**Gallus gallus EMAP like 4 (EML4)**

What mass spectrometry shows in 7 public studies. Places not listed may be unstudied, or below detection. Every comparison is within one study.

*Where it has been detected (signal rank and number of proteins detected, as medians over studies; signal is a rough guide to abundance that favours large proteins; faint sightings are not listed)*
- brain  no. 890 of 6300 (1 study)
- liver  no. 990 of 5300 (1 study)
- bursa of Fabricius (Gallus gallus with Reticuloendotheliosis virus)  no. 1200 of 5600 (1 study)
- chondrogenic micromass culture  no. 1400 of 5900 (1 study)
- midbrain  no. 2200 of 5800 (1 study)
- DT40 cells  no. 4100 of 6100 (1 study)

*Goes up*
- chondrogenic micromass cultures from chicken embryonic limb bud chondroprogenitor cells; day 6 vs day 1 of chondrogenic culture: 2.6x (n=3)

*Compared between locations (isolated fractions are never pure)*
- Gallus gallus embryo cells; migrasomes (trypsin) vs cell body: 1.6x lower (n=2)